# csn-5 (COP9 signalosome complex subunit 5) in Caenorhabditis elegans

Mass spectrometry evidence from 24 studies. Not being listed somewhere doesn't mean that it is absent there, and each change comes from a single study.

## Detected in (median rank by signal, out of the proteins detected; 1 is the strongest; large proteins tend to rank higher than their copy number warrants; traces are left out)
- embryo | rank 770 of 1900 (1 study)
- whole organism | rank 1800 of 4100 (6 studies, 1100 to 3400)
- whole body | rank 2200 of 5100 (7 studies, 1100 to 2700)
- L4 larva | rank 2400 of 6000 (1 study)
- whole animal | rank 2200 of 5000 (3 studies, 2100 to 2200)
- dauer larva | rank 1800 of 3100 (1 study)
- young adult | rank 2500 of 5200 (2 studies, 2400 to 2600)
- larva | rank 2300 of 3300 (1 study)
- gravid adult | rank 2300 of 3400 (1 study)

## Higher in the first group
- whole adult C. elegans worms | day 15 vs day 1 of adulthood, wild type | 2.1× (n=4)
- 1-day-old adult Caenorhabditis elegans wild-type worms | cisplatin (300 ug/ml, 6 h) vs untreated | 1.6× (n=4)

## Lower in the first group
- whole adult C. elegans worms | daf-2(e1370) vs wild type, both at day 15 of adulthood | 1.9× (n=4)

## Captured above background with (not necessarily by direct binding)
- GFP-Trap pull-downs from Caenorhabditis elegans | GCN-1 pull-down vs N2 control | quantified only in GCN-1 IP (n=3)
- antiserum co-immunoprecipitations from lysate of mixed-stage Caenorhabditis elegans worms | Sip1 pull-down vs pre-immune serum control, at 37 °C | 3.1× (n=3)
- antiserum co-immunoprecipitations from lysate of mixed-stage Caenorhabditis elegans worms | Hsp16.2 pull-down vs pre-immune serum control, at 37 °C | 2.7× (n=3)

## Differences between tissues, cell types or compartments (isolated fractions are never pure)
- Caenorhabditis elegans | gonad vs intestine, tissue pooled from five worms | 5.3× higher (n=4)